# Slc9a8, Sodium/hydrogen exchanger, Rattus norvegicus [A0ABK0LG02]

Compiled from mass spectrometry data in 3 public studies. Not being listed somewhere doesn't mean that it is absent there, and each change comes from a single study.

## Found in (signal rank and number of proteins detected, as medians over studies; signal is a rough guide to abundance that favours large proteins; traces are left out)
  INS-1 832/13 cells	rank 2000 of 3200 (1 study)
  INS-1E cells	rank 5200 of 10000 (1 study)

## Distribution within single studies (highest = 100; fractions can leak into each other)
  fractions of INS-1E cells: membranes 100, whole 59, nucleus 35, cytoplasm 9

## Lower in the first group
  rat INS-1E insulinoma cells | thapsigargin 200 nM (16 h) vs untreated | 2.5-fold (n=2)
  rat INS-1E insulinoma cells | thapsigargin 200 nM (24 h) vs untreated | 2.7-fold (n=2)

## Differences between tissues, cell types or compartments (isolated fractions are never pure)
  Rattus norvegicus INS-1E cells | cytoplasm vs total lysate | 8.3-fold lower (n=3)
  Rattus norvegicus INS-1E cells | nucleus vs total lysate | 1.6-fold lower (n=3)